**Zea mays LOC100280404 (NADH dehydrogenase [ubiquinone] iron-sulfur protein 1 mitochondrial)**

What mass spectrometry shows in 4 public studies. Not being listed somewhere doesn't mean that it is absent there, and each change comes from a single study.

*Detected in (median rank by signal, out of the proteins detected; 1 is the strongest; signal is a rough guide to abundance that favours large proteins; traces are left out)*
- leaf	rank 760 of 1500 (1 study)
- root	rank 940 of 2200 (3 studies, 400 to 1700)
- root (Zea mays with Herbaspirillum seropedicae)	rank 700 of 1000 (1 study)

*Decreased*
- leaves of popcorn maize seedlings of the osmotic-tolerant inbred line 1824-2 | PEG osmotic stress vs control in tolerant line | 1.8x (n=3)